== Caenorhabditis elegans CELE_ZC416.6 – Peptidase M1 leukotriene A4 hydrolase/aminopeptidase C-terminal domain-containing protein ==

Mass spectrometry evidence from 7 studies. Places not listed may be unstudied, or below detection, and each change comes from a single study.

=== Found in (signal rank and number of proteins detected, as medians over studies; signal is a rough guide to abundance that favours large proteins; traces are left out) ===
- whole body | #970 of 4900 (4 studies, 620 to 2900)
- young adult | #2600 of 5400 (1 study)
- larva | #2200 of 3300 (1 study)

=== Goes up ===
- L3 larvae (exiting dauer) vs dauer larvae — whole daf-2(e1370) mutant Caenorhabditis elegans larvae — quantified only in L3 larva (n=3)

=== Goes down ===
- UV-B (60 mJ/cm2, 6 h) vs mock treatment — whole L1 larvae of Caenorhabditis elegans (wild type N2) — 1.9x (n=5)
- UV-B (60 mJ/cm2, 6 h) vs mock treatment — whole L1 larvae of Caenorhabditis elegans lin-52(n771) mutants — 1.8x (n=5)
- day 5 vs day 1 of adulthood, wild type — whole adult C. elegans worms — 2.4x (n=4)
- ncl-1 RNAi vs control RNAi at adult day 2 — whole adult Caenorhabditis elegans worms fed E. coli HT115 — 2x (n=5)
- adult day 12 vs adult day 2, both control RNAi — whole adult Caenorhabditis elegans worms fed E. coli HT115 — 4.4x (n=5)